**Sccpdh (Saccharopine dehydrogenase-like oxidoreductase) in Mus musculus (entries 1 to 166 of 333)**

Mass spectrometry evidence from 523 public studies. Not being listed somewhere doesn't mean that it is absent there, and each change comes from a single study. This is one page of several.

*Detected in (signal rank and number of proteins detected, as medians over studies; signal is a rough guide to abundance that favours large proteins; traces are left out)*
  sperm: rank 63 of 4200 (3 studies, 43 to 180)
  round spermatids: rank 150 of 6100 (2 studies, 130 to 180)
  testis: rank 170 of 4800 (10 studies, middle half 120 to 650)
  Purkinje cells: rank 280 of 2600 (1 study)
  skeletal muscle fibers: rank 230 of 1200 (2 studies, 76 to 390)
  right ventricle: rank 580 of 4800 (4 studies, 370 to 1200)
  Neuro-2a cells: rank 610 of 5200 (4 studies, 330 to 860)
  left ventricle: rank 600 of 4700 (6 studies, 400 to 990)
  heart infarct border zone: rank 470 of 2900 (1 study)
  hypothalamus: rank 730 of 5000 (8 studies, middle half 650 to 800)
  NSC-34 cells: rank 830 of 6300 (1 study)
  inhibitory forebrain neurons: rank 650 of 3800 (1 study)
  right atrium: rank 800 of 5500 (2 studies, 390 to 1200)
  left atrium: rank 800 of 5300 (2 studies, 430 to 1200)
  dorsal root ganglion: rank 970 of 7900 (3 studies, 840 to 1200)
  spinal cord: rank 680 of 3300 (6 studies, 270 to 1500)
  heart: rank 710 of 3500 (34 studies, middle half 620 to 970)
  cardiomyocytes: rank 510 of 1800 (3 studies, 460 to 710)
  brainstem: rank 880 of 5000 (2 studies, 850 to 910)
  cortical neurons (Mus musculus with West Nile virus): rank 900 of 4800 (1 study)
  thalamus: rank 1200 of 8800 (1 study)
  sciatic nerve: rank 1100 of 6400 (5 studies, 620 to 1500)
  heart left ventricle: rank 670 of 2500 (8 studies, middle half 500 to 850)
  corpus callosum: rank 960 of 5100 (2 studies, 940 to 980)
  circle of Willis: rank 870 of 4000 (1 study)
  cortex: rank 890 of 4200 (3 studies, 720 to 1600)
  hepatoma cells: rank 1300 of 8600 (1 study)
  primary neurons: rank 1300 of 9200 (1 study)
  rectus femoris muscle: rank 730 of 2700 (1 study)
  striatum: rank 1000 of 4900 (10 studies, middle half 880 to 1500)
  quadriceps muscle: rank 810 of 3100 (3 studies, 660 to 1300)
  brain endothelial cells: rank 970 of 4300 (5 studies, 850 to 1500)
  ventral tegmental area: rank 840 of 3200 (1 study)
  soleus muscle: rank 990 of 4500 (6 studies, 740 to 1200)
  prefrontal cortex: rank 1100 of 5600 (4 studies, 840 to 1300)
  cardiac outflow tract: rank 1200 of 6200 (1 study)
  nucleus pulposus: rank 980 of 4300 (1 study)
  spinal cord stem cell cultures: rank 1100 of 4900 (1 study)
  dentate gyrus: rank 960 of 3800 (2 studies, 950 to 960)
  tibialis anterior muscle: rank 820 of 2500 (2 studies, 780 to 860)
  forebrain excitatory neurons: rank 1100 of 4700 (1 study)
  adipose tissue: rank 1400 of 6500 (1 study)
  thoracic aorta: rank 1500 of 7900 (1 study)
  forebrain: rank 1200 of 4700 (2 studies)
  granulosa cells: rank 990 of 3200 (1 study)
  skeletal muscle: rank 1000 of 3300 (15 studies, middle half 870 to 1100)
  mini-oocytes: rank 1400 of 6000 (1 study)
  muscle: rank 1100 of 3500 (2 studies, 880 to 1200)
  brain: rank 1200 of 4400 (45 studies, middle half 920 to 1700)
  gastrocnemius muscle: rank 1100 of 3400 (5 studies, 760 to 1800)
  ovary: rank 1500 of 6900 (2 studies, 1500 to 1600)
  cerebral cortex: rank 1400 of 5600 (12 studies, middle half 1200 to 1700)
  cortical neurons: rank 1300 of 5200 (8 studies, middle half 1100 to 1700)
  retina: rank 1200 of 4500 (12 studies, middle half 1100 to 1600)
  extensor digitorum longus muscle: rank 1100 of 3400 (2 studies, 1000 to 1100)
  hippocampus: rank 1300 of 4300 (40 studies, middle half 960 to 1700)
  hippocampal neurons: rank 1600 of 7300 (2 studies, 1200 to 2100)
  cerebellum: rank 1200 of 3600 (11 studies, middle half 920 to 1600)
  spermatocytes: rank 1600 of 7000 (1 study)
  nucleus accumbens: rank 860 of 1900 (3 studies, 510 to 880)
  tenocytes: rank 1600 of 6200 (1 study)
  astrocytes: rank 1700 of 6800 (2 studies, 1000 to 2300)
  CGR8 cells: rank 1600 of 6000 (1 study)
  lens: rank 1100 of 3100 (2 studies, 1100 to 1200)
  medial prefrontal cortex: rank 1000 of 2400 (1 study)
  C2C12 myotubes: rank 1300 of 3700 (4 studies, 320 to 1500)
  MEF cells: rank 1500 of 5100 (1 study)
  kidney tubules: rank 1600 of 6100 (2 studies, 1500 to 1800)
  neural retina: rank 1700 of 6200 (2 studies, 1400 to 1900)
  small intestine epithelium: rank 1500 of 4900 (1 study)
  gonadal white adipocytes: rank 1900 of 7600 (1 study)
  muscle stem cells: rank 1700 of 5900 (2 studies, 1600 to 1700)
  jejunum: rank 2000 of 7600 (2 studies, 1600 to 2300)
  midbrain: rank 1600 of 5100 (1 study)
  glomerulus: rank 1800 of 6200 (4 studies, 1200 to 2400)
  GT1-7 cells: rank 1400 of 3700 (1 study)
  alveolar type 2 cells: rank 1400 of 3700 (1 study)
  frontal cortex: rank 1700 of 5400 (2 studies, 1100 to 2400)
  cerebral microvessels: rank 1100 of 2300 (1 study)
  C2C12 cells: rank 1900 of 6100 (2 studies, 1800 to 1900)
  diaphragm: rank 1900 of 6100 (1 study)
  Y1 cells: rank 1400 of 3400 (1 study)
  cortical cultures (Mus musculus with Human alphaherpesvirus 1): rank 1600 of 4100 (1 study)
  colon epithelium (Mus musculus with Citrobacter rodentium): rank 2000 of 6300 (1 study)
  embryonic cerebral cortex: rank 2000 of 6200 (2 studies, 1600 to 2300)
  ventral mesencephalon: rank 960 of 1500 (1 study)
  Paneth cells (Mus musculus with Salmonella enterica): rank 1700 of 4600 (1 study)
  liver endothelial cells: rank 1600 of 4100 (1 study)
  cortical cultures: rank 1600 of 4200 (1 study)
  late 1-cell embryo: rank 1800 of 5200 (2 studies, 1400 to 2200)
  cortical GFP-negative cells: rank 1800 of 4700 (1 study)
  cancer-associated fibroblasts: rank 1900 of 5500 (1 study)
  cultured hippocampal neurons: rank 1700 of 4400 (1 study)
  stomach: rank 2300 of 7700 (3 studies, 2000 to 3800)
  pancreas: rank 2300 of 7400 (2 studies, 2200 to 2400)
  MII oocytes: rank 1900 of 5200 (2 studies, 1700 to 2200)
  aorta: rank 1800 of 4600 (2 studies, 1200 to 2400)
  triceps brachii muscle: rank 1200 of 2000 (1 study)
  spermatogonia: rank 2000 of 5900 (2 studies, 1900 to 2100)
  late 2-cell embryo: rank 1900 of 5200 (2 studies, 1700 to 2100)
  cortical astrocytes: rank 2200 of 6500 (1 study)
  microglia: rank 2100 of 6100 (8 studies, middle half 1500 to 3000)
  neural stem cells: rank 1700 of 4000 (3 studies, 1300 to 3200)
  olfactory bulb: rank 1600 of 3600 (3 studies, 1200 to 2400)
  flexor digitorum brevis muscle: rank 1100 of 1700 (1 study)
  B16 cells: rank 2100 of 5600 (1 study)
  embryonic fibroblasts: rank 2300 of 6700 (15 studies, middle half 2100 to 2600)
  Paneth cells: rank 1900 of 4600 (1 study)
  cortico-hippocampal neurons: rank 1700 of 3800 (1 study)
  mixed forebrain culture: rank 1600 of 3300 (1 study)
  NIH-3T3 cells: rank 2300 of 6800 (3 studies, 1800 to 3300)
  lung: rank 2300 of 6600 (10 studies, middle half 2100 to 2700)
  epididymal white adipose tissue: rank 2100 of 5500 (4 studies, 1700 to 3100)
  brown adipose tissue: rank 1900 of 4700 (8 studies, middle half 1300 to 2300)
  muscle-tendon junction: rank 1700 of 3400 (1 study)
  full-grown oocytes: rank 1900 of 4200 (1 study)
  lung fibroblasts: rank 2500 of 7100 (1 study)
  Hepa 1-6 cells: rank 2300 of 6100 (2 studies, 1600 to 2900)
  superior mesenteric artery: rank 1400 of 2400 (1 study)
  embryo: rank 2200 of 5400 (2 studies, 2000 to 2300)
  pancreatic epithelial cells: rank 2200 of 5400 (1 study)
  skin fibroblasts: rank 2200 of 5400 (1 study)
  E0771 cells: rank 2300 of 6000 (1 study)
  kidney glomerulus: rank 2800 of 8800 (1 study)
  LLC cells: rank 2200 of 5500 (1 study)
  LM3 cells: rank 2300 of 5800 (1 study)
  small intestine: rank 2600 of 6900 (1 study)
  B16-F10 cells: rank 2700 of 7400 (1 study)
  pancreatic islets: rank 2600 of 7200 (4 studies, 1700 to 4300)
  gastric epithelial cells: rank 2100 of 4400 (1 study)
  liver sinusoidal endothelial cells: rank 2600 of 6500 (1 study)
  fibroblasts: rank 2500 of 6400 (2 studies, 2100 to 3000)
  lymph node fibroblastic reticular cells: rank 1700 of 2800 (1 study)
  spinal cord neural stem cells: rank 2400 of 5400 (1 study)
  pulmonary artery smooth muscle cells: rank 1500 of 2200 (1 study)
  J774A.1 cells: rank 2500 of 5900 (1 study)
  subcutaneous white adipose tissue: rank 2500 of 6100 (3 studies, 2100 to 3600)
  anterior presomitic mesoderm: rank 2800 of 7500 (1 study)
  somites: rank 2800 of 7500 (1 study)
  primary myoblasts: rank 2300 of 5000 (2 studies, 2100 to 2600)
  mesangial cells: rank 2000 of 3500 (1 study)
  spinal cord macrophages: rank 3100 of 8400 (1 study)
  kidney: rank 2600 of 5900 (16 studies, middle half 1800 to 3000)
  intestine: rank 3000 of 7800 (2 studies, 2800 to 3200)
  intestinal epithelial cells: rank 2900 of 7300 (1 study)
  posterior presomitic mesoderm: rank 2900 of 7400 (1 study)
  blastocyst: rank 2500 of 5200 (2 studies, 2400 to 2600)
  embryonic stem cells: rank 2700 of 6200 (12 studies, middle half 2500 to 3700)
  reprogrammed hepatocytes: rank 2100 of 3800 (1 study)
  colon: rank 3200 of 8200 (4 studies, 1100 to 4300)
  tendon: rank 2100 of 3600 (1 study)
  calvarial osteoblasts: rank 2500 of 4800 (1 study)
  oocytes: rank 2500 of 4800 (2 studies, 2300 to 2700)
  embryo head: rank 3100 of 7400 (1 study)
  subcutaneous adipose tissue: rank 2900 of 6200 (2 studies, 2600 to 3200)
  visceral adipose tissue: rank 2900 of 6300 (2 studies, 2500 to 3400)
  pancreatic cancer cells: rank 3100 of 7100 (1 study)
  mIMCD-3 cells: rank 2700 of 5100 (2 studies, 2200 to 3100)
  retinal progenitor cells: rank 2600 of 4700 (1 study)
  bEnd.3 cells: rank 2800 of 5300 (2 studies, 2200 to 3300)
  glomerular endothelial cells: rank 2400 of 4000 (1 study)
  head: rank 2900 of 5800 (1 study)
  pancreatic cancer organoids: rank 2800 of 5100 (1 study)
  MIN6 cells: rank 3600 of 8300 (1 study)
  lung adenocarcinoma cells: rank 3000 of 5500 (1 study)
  paw skin: rank 3300 of 6900 (2 studies, 2800 to 3800)